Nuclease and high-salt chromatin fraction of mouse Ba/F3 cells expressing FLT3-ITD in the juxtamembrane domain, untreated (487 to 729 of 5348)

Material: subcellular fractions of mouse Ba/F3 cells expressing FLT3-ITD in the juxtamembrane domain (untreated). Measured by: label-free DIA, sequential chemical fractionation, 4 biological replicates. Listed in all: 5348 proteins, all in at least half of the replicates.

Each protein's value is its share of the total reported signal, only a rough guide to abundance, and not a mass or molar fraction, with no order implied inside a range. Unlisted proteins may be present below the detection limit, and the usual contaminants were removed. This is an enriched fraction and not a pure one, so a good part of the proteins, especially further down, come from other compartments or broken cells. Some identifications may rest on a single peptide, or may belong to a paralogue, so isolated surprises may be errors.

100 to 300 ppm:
symbol	description	usual_location
Abcf1	ATP-binding cassette sub-family F member 1	cytoplasm and nucleus
Acadm	Medium-chain specific acyl-CoA dehydrogenase, mitochondrial	mitochondrion
Acadvl	Very long-chain specific acyl-CoA dehydrogenase, mitochondrial	mitochondrion
Adck2	Uncharacterized aarF domain-containing protein kinase 2	mitochondrion and membrane
Adgb	Androglobin	cell projection and cilium
Aen	Apoptosis-enhancing nuclease	nucleus and nucleolus
Agk	Acylglycerol kinase, mitochondrial	mitochondrion
Anp32b	Acidic leucine-rich nuclear phosphoprotein 32 family member B	nucleus
Apex1	DNA repair nuclease/redox regulator APEX1	nucleus and nucleolus
Arglu1	Arginine and glutamate-rich protein 1	nucleus and chromosome
Arpc5	Actin-related protein 2/3 complex subunit 5	cytoplasm and cytoskeleton
Atad2	ATPase family AAA domain-containing protein 2	nucleus
Atad3		
Atp13a1	Endoplasmic reticulum transmembrane helix translocase	endoplasmic reticulum
Atp13a2	Polyamine-transporting ATPase 13A2	lysosome and late endosome membrane
Bcl7c	B-cell CLL/lymphoma 7 protein family member C	
Bri3bp	BRI3-binding protein	mitochondrion
Capzb	F-actin-capping protein subunit beta	cytoplasm and cytoskeleton
Cbfb	Core-binding factor subunit beta	nucleus
Ccdc47	PAT complex subunit CCDC47	endoplasmic reticulum and rough endoplasmic reticulum membrane
Ccdc86	Coiled-coil domain-containing protein 86	nucleus and chromosome
Ccnk	Cyclin-K	nucleus
Cdca5	Sororin	nucleus and chromosome
Cdk1	Cyclin-dependent kinase 1	nucleus and cytoplasm
Cdk11b	Cyclin-dependent kinase 11B	
Cept1	Choline/ethanolaminephosphotransferase 1	endoplasmic reticulum and nucleus
Chd2	Chromodomain-helicase-DNA-binding protein 2	nucleus
Cherp	Calcium homeostasis endoplasmic reticulum protein	cytoplasm and perinuclear region
Cisd1	CDGSH iron-sulfur domain-containing protein 1	mitochondrion
Clip2	CAP-Gly domain-containing linker protein 2	cytoplasm and cytoskeleton
Cltc	Clathrin heavy chain 1	cytoplasmic vesicle membrane and membrane
Cnbp	CCHC-type zinc finger nucleic acid binding protein	nucleus and cytoplasm
Colgalt1	Procollagen galactosyltransferase 1	endoplasmic reticulum
Cox15	Heme A synthase COX15	mitochondrion
Cox6c	Cytochrome c oxidase subunit 6C	mitochondrion
Cpsf2	Cleavage and polyadenylation specificity factor subunit 2	nucleus
Cpsf7	Cleavage and polyadenylation specificity factor subunit 7	nucleus and cytoplasm
Cpt2	Carnitine O-palmitoyltransferase 2, mitochondrial	mitochondrion
Crnkl1	Crooked neck-like protein 1	nucleus
Csnk2b	Casein kinase II subunit beta	nucleus
Cstf1	Cleavage stimulation factor subunit 1	nucleus
Cstf3	Cleavage stimulation factor subunit 3	nucleus
Ctdspl2	CTD small phosphatase-like protein 2	
Cyb5b	Cytochrome b5 type B	mitochondrion
Dad1	Dolichyl-diphosphooligosaccharide--protein glycosyltransferase subunit DAD1	endoplasmic reticulum
Ddb1	DNA damage-binding protein 1	cytoplasm and nucleus
Ddx1	ATP-dependent RNA helicase DDX1	nucleus and cytoplasm
Ddx23		
Ddx3x	ATP-dependent RNA helicase DDX3X	cell membrane and nucleus
Ddx46	Probable ATP-dependent RNA helicase DDX46	nucleus and cajal body
Ddx54	ATP-dependent RNA helicase DDX54	nucleus and nucleolus
Decr1	2,4-dienoyl-CoA reductase [(3E)-enoyl-CoA-producing], mitochondrial	mitochondrion
Dhcr24	Delta(24)-sterol reductase	endoplasmic reticulum and Golgi
Dhrs4	Dehydrogenase/reductase SDR family member 4	peroxisome
Dhx37		
Dnmt3a	DNA (cytosine-5)-methyltransferase 3A	nucleus and chromosome
Dynll2	Dynein light chain 2, cytoplasmic	cytoplasm and cytoskeleton
Ebna1bp2	Probable rRNA-processing protein EBP2	nucleus and nucleolus
Ech1	Delta(3,5)-Delta(2,4)-dienoyl-CoA isomerase, mitochondrial	mitochondrion and peroxisome
Eed	Polycomb protein EED	nucleus and chromosome
Eif3a	Eukaryotic translation initiation factor 3 subunit A	cytoplasm and cytoskeleton
Eif3f	Eukaryotic translation initiation factor 3 subunit F	cytoplasm
Eif4a1	Eukaryotic initiation factor 4A-I	cytoplasm and perinuclear region
Eif6	Eukaryotic translation initiation factor 6	cytoplasm and nucleus
Emc1	ER membrane protein complex subunit 1	endoplasmic reticulum
Emc2	ER membrane protein complex subunit 2	endoplasmic reticulum
Emc4	ER membrane protein complex subunit 4	endoplasmic reticulum
Emc7	Endoplasmic reticulum membrane protein complex subunit 7	endoplasmic reticulum
Ezh2	Histone-lysine N-methyltransferase EZH2	nucleus and chromosome
Fads1	Acyl-CoA (8-3)-desaturase	endoplasmic reticulum and mitochondrion
Fads2	Acyl-CoA 6-desaturase	endoplasmic reticulum
Fdxr	NADPH:adrenodoxin oxidoreductase, mitochondrial	mitochondrion
Frg1	Protein FRG1	nucleus and cajal body
Ftsj3	pre-rRNA 2'-O-ribose RNA methyltransferase FTSJ3	nucleus and nucleolus
Gatad2b	Transcriptional repressor p66-beta	nucleus and chromosome
Gcn1	Stalled ribosome sensor GCN1	cytoplasm
Ghitm	Growth hormone-inducible transmembrane protein	mitochondrion
Glg1	Golgi apparatus protein 1	cell membrane and Golgi
Glrx5	Glutaredoxin-related protein 5, mitochondrial	mitochondrion
Gnl3	Guanine nucleotide-binding protein-like 3	nucleus and nucleolus
Got2	Aspartate aminotransferase, mitochondrial	mitochondrion and cell membrane
Grwd1	Glutamate-rich WD repeat-containing protein 1	nucleus and nucleolus
Gtpbp4	GTP-binding protein 4	nucleus and nucleolus
Hdac2	Histone deacetylase 2	nucleus and cytoplasm
Hdlbp	Vigilin	cytoplasm and nucleus
Hibadh	3-hydroxyisobutyrate dehydrogenase, mitochondrial	mitochondrion
Hmgb1	High mobility group protein B1	nucleus and cytoplasm
Hnrnpa3	Heterogeneous nuclear ribonucleoprotein A3	nucleus
Hnrnpll	Heterogeneous nuclear ribonucleoprotein L-like	
Hnrnpul1	Heterogeneous nuclear ribonucleoprotein U-like protein 1	nucleus
Hsp90aa1	Heat shock protein HSP 90-alpha	nucleus and cytoplasm
Idh3a	Isocitrate dehydrogenase [NAD] subunit alpha, mitochondrial	mitochondrion
Idh3g	Isocitrate dehydrogenase [NAD] subunit gamma 1, mitochondrial	mitochondrion
Imp3	U3 small nucleolar ribonucleoprotein protein IMP3	nucleus and nucleolus
Ints1	Integrator complex subunit 1	nucleus
Kdm1a	Lysine-specific histone demethylase 1A	nucleus and chromosome
Kpna3	Importin subunit alpha-4	cytoplasm and nucleus
Ldha	L-lactate dehydrogenase A chain	cytoplasm
Llph	Protein LLP homolog	nucleus and nucleolus
Lmna	Prelamin-A/C	nucleus and nucleoplasm
Lmnb2	Lamin-B2	nucleus
Lpcat3	Lysophospholipid acyltransferase 5	endoplasmic reticulum
Lsm6	U6 snRNA-associated Sm-like protein LSm6	cytoplasm and nucleus
Lsm7	U6 snRNA-associated Sm-like protein LSm7	nucleus
Luc7l	Putative RNA-binding protein Luc7-like 1	
Mad1l1	Mitotic spindle assembly checkpoint protein MAD1	nucleus and chromosome
Mak16	Protein MAK16 homolog	nucleus and nucleolus
Man1a2	Mannosyl-oligosaccharide 1,2-alpha-mannosidase IB	Golgi
Mbd2	Methyl-CpG-binding domain protein 2	nucleus and chromosome
Mdn1		
Mecr	Enoyl-[acyl-carrier-protein] reductase, mitochondrial	mitochondrion
Mocs3	Adenylyltransferase and sulfurtransferase MOCS3	cytoplasm and cytosol
Mp68		
Mrrf	Ribosome-recycling factor, mitochondrial	mitochondrion
Mtrex	Exosome RNA helicase MTR4	nucleus and nucleoplasm
Naa40	N-alpha-acetyltransferase 40	cytoplasm and nucleus
Ncbp1	Nuclear cap-binding protein subunit 1	nucleus and cytoplasm
Ncbp2	Nuclear cap-binding protein subunit 2	nucleus and cytoplasm
Ncoa5	Nuclear receptor coactivator 5	nucleus
Ndufa8	NADH dehydrogenase [ubiquinone] 1 alpha subcomplex subunit 8	mitochondrion
Ndufb10	NADH dehydrogenase [ubiquinone] 1 beta subcomplex subunit 10	mitochondrion
Ndufb5	NADH dehydrogenase [ubiquinone] 1 beta subcomplex subunit 5, mitochondrial	mitochondrion
Ndufb7	NADH dehydrogenase [ubiquinone] 1 beta subcomplex subunit 7	mitochondrion
Ndufs2	NADH dehydrogenase [ubiquinone] iron-sulfur protein 2, mitochondrial	mitochondrion
Ndufs4	NADH dehydrogenase [ubiquinone] iron-sulfur protein 4, mitochondrial	mitochondrion
Ndufs8	NADH dehydrogenase [ubiquinone] iron-sulfur protein 8, mitochondrial	mitochondrion
Ndufv3	NADH dehydrogenase [ubiquinone] flavoprotein 3, mitochondrial	mitochondrion
Nfyc	Nuclear transcription factor Y subunit gamma	nucleus
Nip7	60S ribosome subunit biogenesis protein NIP7 homolog	nucleus and nucleolus
Noc2l	Nucleolar complex protein 2 homolog	nucleus and nucleoplasm
Nomo1	BOS complex subunit NOMO1	endoplasmic reticulum
Nup153	Nuclear pore complex protein Nup153	nucleus and nuclear pore complex
Nup155	Nuclear pore complex protein Nup155	nucleus and nuclear pore complex
Nup188	Nucleoporin NUP188	nucleus and nuclear pore complex
Nup205		
Nup210	Nuclear pore membrane glycoprotein 210	nucleus and nuclear pore complex
Nup214	Nuclear pore complex protein Nup214	nucleus and nuclear pore complex
Nup54	Nuclear pore complex protein Nup54	nucleus and nuclear pore complex
Nup58	Nucleoporin p58/p45	nucleus and nuclear pore complex
Ogt	UDP-N-acetylglucosamine--peptide N-acetylglucosaminyltransferase 110 kDa subunit	cytoplasm and nucleus
Orc1	Origin recognition complex subunit 1	nucleus
Pabpc1	Polyadenylate-binding protein 1	cytoplasm and stress granule
Paf1	RNA polymerase II-associated factor 1 homolog	nucleus
Pbrm1	Protein polybromo-1	nucleus
Pdk1	[Pyruvate dehydrogenase (acetyl-transferring)] kinase isozyme 1, mitochondrial	mitochondrion
Pdk3	[Pyruvate dehydrogenase (acetyl-transferring)] kinase isozyme 3, mitochondrial	mitochondrion
Pelp1	Proline-, glutamic acid- and leucine-rich protein 1	nucleus and nucleolus
Phc2	Polyhomeotic-like protein 2	nucleus
Pkm	Pyruvate kinase PKM	cytoplasm and nucleus
Plk1	Serine/threonine-protein kinase PLK1	nucleus and chromosome
Plrg1	Pleiotropic regulator 1	nucleus
Pnpt1	Polyribonucleotide nucleotidyltransferase 1, mitochondrial	cytoplasm and mitochondrion
Pogz	Pogo transposable element with ZNF domain	nucleus and chromosome
Poldip3	Polymerase delta-interacting protein 3	nucleus and cytoplasm
Polr2a	DNA-directed RNA polymerase II subunit RPB1	nucleus and cytoplasm
Polr2b	DNA-directed RNA polymerase II subunit RPB2	nucleus
Polr2e	DNA-directed RNA polymerases I, II, and III subunit RPABC1	nucleus and nucleolus
Polr2g	DNA-directed RNA polymerase II subunit RPB7	nucleus
Ppan	Suppressor of SWI4 1 homolog	nucleus and nucleolus
Ppil1	Peptidyl-prolyl cis-trans isomerase-like 1	nucleus
Ppp1cc	Serine/threonine-protein phosphatase PP1-gamma catalytic subunit	cytoplasm and nucleus
Ppp1r8	Nuclear inhibitor of protein phosphatase 1	nucleus
Pqbp1	Polyglutamine-binding protein 1	nucleus and cytoplasmic granule
Preb	Guanine nucleotide-exchange factor SEC12	endoplasmic reticulum and nucleus
Prpf3	U4/U6 small nuclear ribonucleoprotein Prp3	nucleus
Prpf38a	Pre-mRNA-splicing factor 38A	nucleus
Prpf38b	Pre-mRNA-splicing factor 38B	nucleus
Pspc1	Paraspeckle component 1	nucleus and nucleolus
Ptges3	Prostaglandin E synthase 3	cytoplasm
Pwp1	Periodic tryptophan protein 1 homolog	nucleus and nucleolus
Ranbp2	E3 SUMO-protein ligase RanBP2	nucleus and nuclear pore complex
Rbm28	RNA-binding protein 28	nucleus and nucleolus
Rbm42	RNA-binding protein 42	nucleus and cytoplasm
Rbmx	RNA-binding motif protein, X chromosome	nucleus
Rfc4	Replication factor C subunit 4	nucleus
Riox1	Ribosomal oxygenase 1	nucleus and nucleolus
Rnf2	E3 ubiquitin-protein ligase RING2	nucleus and cytoplasm
Rpf2	Ribosome production factor 2 homolog	nucleus and nucleolus
Rpl37a	Large ribosomal subunit protein eL43	cytoplasm
Rprd1b	Regulation of nuclear pre-mRNA domain-containing protein 1B	nucleus
Rps27	Small ribosomal subunit protein eS27	cytoplasm and nucleus
Rps27a	Ubiquitin-ribosomal protein eS31 fusion protein	cytoplasm and nucleus
Rps27l	Small ribosomal subunit protein eS27-like	
Rps29	Small ribosomal subunit protein uS14	cytoplasm and cytosol
Rrbp1	Ribosome-binding protein 1	endoplasmic reticulum
Rrp15	RRP15-like protein	
Rrp8	Ribosomal RNA-processing protein 8	nucleus and nucleolus
Rrp9	U3 small nucleolar RNA-interacting protein 2	nucleus and nucleolus
Safb2	Scaffold attachment factor B2	cytoplasm and nucleus
Scaf11		
Scaf4	SR-related and CTD-associated factor 4	nucleus
Sec22b	Vesicle-trafficking protein SEC22b	endoplasmic reticulum and Golgi
Sec63	Translocation protein SEC63 homolog	endoplasmic reticulum
Sf3a2	Splicing factor 3A subunit 2	nucleus
Sin3a	Paired amphipathic helix protein Sin3a	nucleus and nucleolus
Skp1	S-phase kinase-associated protein 1	
Slc2a1	Solute carrier family 2, facilitated glucose transporter member 1	cell membrane and photoreceptor inner segment
Sltm	SAFB-like transcription modulator	nucleus
Smarcc2	SWI/SNF complex subunit SMARCC2	nucleus
Smarcd2	SWI/SNF-related matrix-associated actin-dependent regulator of chromatin subfamily D member 2	nucleus
Smndc1	Survival of motor neuron-related-splicing factor 30	nucleus and cajal body
Snrnp27	U4/U6.U5 small nuclear ribonucleoprotein 27 kDa protein	nucleus
Spcs1	Signal peptidase complex subunit 1	endoplasmic reticulum
Sptan1	Spectrin alpha chain, non-erythrocytic 1	cytoplasm and cytoskeleton
Sptbn1	Spectrin beta chain, non-erythrocytic 1	cytoplasm and cytoskeleton
Srek1	Splicing regulatory glutamine/lysine-rich protein 1	nucleus
Srp9	Signal recognition particle 9 kDa protein	cytoplasm
Srsf4	Serine/arginine-rich splicing factor 4	nucleus
Ssbp1	Single-stranded DNA-binding protein, mitochondrial	mitochondrion
Stag2	Cohesin subunit SA-2	nucleus and chromosome
Strbp	Spermatid perinuclear RNA-binding protein	cytoplasm and cytoskeleton
Stt3b	Dolichyl-diphosphooligosaccharide--protein glycosyltransferase subunit STT3B	endoplasmic reticulum
Sun2	SUN domain-containing protein 2	nucleus and endosome membrane
Supt5h	Transcription elongation factor SPT5	nucleus
Supt6h	Transcription elongation factor SPT6	nucleus
Suz12	Polycomb protein Suz12	nucleus and chromosome
Sympk	Symplekin	cytoplasm and cytoskeleton
Syt4	Synaptotagmin-4	cytoplasmic vesicle and secretory vesicle
Tapbp	Tapasin	endoplasmic reticulum
Tbrg4	FAST kinase domain-containing protein 4	mitochondrion
Tcea1	Transcription elongation factor A protein 1	nucleus
Tcof1	Treacle protein	nucleus and nucleolus
Tfam	Transcription factor A, mitochondrial	mitochondrion and nucleus
Tgfb1	Transforming growth factor beta-1 proprotein	secreted and extracellular space
Thoc1	THO complex subunit 1	nucleus and nucleoplasm
Thoc7	THO complex subunit 7 homolog	cytoplasm and nucleus
Timm17b	Mitochondrial import inner membrane translocase subunit Tim17-B	mitochondrion
Tmco1	Calcium load-activated calcium channel	endoplasmic reticulum and Golgi
Tmem109	Voltage-gated monoatomic cation channel TMEM109	nucleus and endoplasmic reticulum
Tmem205	Transmembrane protein 205	membrane
Tmem33	Transmembrane protein 33	endoplasmic reticulum and melanosome
Tmx2	Thioredoxin-related transmembrane protein 2	endoplasmic reticulum and mitochondrion
Tor1aip1	Torsin-1A-interacting protein 1	nucleus
Trcg1	Taste receptor cell protein 1	
Tubb5	Tubulin beta-5 chain	cytoplasm and cytoskeleton
Txn	Thioredoxin	nucleus and cytoplasm
Txnl4a	Thioredoxin-like protein 4A	nucleus
Uqcrq	Cytochrome b-c1 complex subunit 8	mitochondrion
Vapb	Vesicle-associated membrane protein-associated protein B	endoplasmic reticulum
Wdr33	pre-mRNA 3' end processing protein WDR33	nucleus
Zc3h11a	Zinc finger CCCH domain-containing protein 11A	nucleus
Zcchc8	Zinc finger CCHC domain-containing protein 8	nucleus and nucleoplasm
Zfr	Zinc finger RNA-binding protein	nucleus and cytoplasm